LAS seventeen-binding protein 5 (LSB5), Saccharomyces cerevisiae [P25369]

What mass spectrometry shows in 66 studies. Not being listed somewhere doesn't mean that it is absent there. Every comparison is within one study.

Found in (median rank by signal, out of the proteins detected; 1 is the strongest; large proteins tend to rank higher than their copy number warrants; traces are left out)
* meiotic cells; rank 980 of 2600 (1 study)
* cultured cells; rank 1400 of 3300 (62 studies, middle half 1200 to 1800)

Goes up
* nitrogen limitation (C/N 30) vs carbon limitation [Saccharomyces cerevisiae chemostat cultures at dilution rate 0.2 per hour]: 1.8× (n=2)
* nitrogen limitation (C/N 50) vs carbon limitation [Saccharomyces cerevisiae chemostat cultures at dilution rate 0.2 per hour]: 2.2× (n=2)
* nitrogen limitation (C/N 115) vs carbon limitation [Saccharomyces cerevisiae chemostat cultures at dilution rate 0.2 per hour]: 2.4× (n=2)
* Zeocin vs untreated, in wild-type cells [chromatin fraction of alpha-factor G1-arrested Saccharomyces cerevisiae cells]: 1.4× (n=3)
* desiccated and rehydrated soluble fraction vs total lysate [clarified lysate of Saccharomyces cerevisiae BY4742 cells from log-phase culture]: 1.7× (n=3)

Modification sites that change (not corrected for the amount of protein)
* S183 phosphorylation (P25369): rapamycin for 1 h vs untreated, in npr1 deletion cells [Saccharomyces cerevisiae cells grown in synthetic dextrose complete medium]: 1.6× higher (n=3)
* S193 phosphorylation (P25369): nitrogen starvation vs exponential growth, wild type [Saccharomyces cerevisiae wild-type cells grown in synthetic dextrose complete medium]: 1.7× lower (n=6)
* S330 phosphorylation (P25369): starvation vs exponential growth [Saccharomyces cerevisiae BY4741 cells]: 8.1× higher (n=2)
* S331 phosphorylation (P25369): starvation vs exponential growth [Saccharomyces cerevisiae BY4741 cells]: 11× higher (n=2)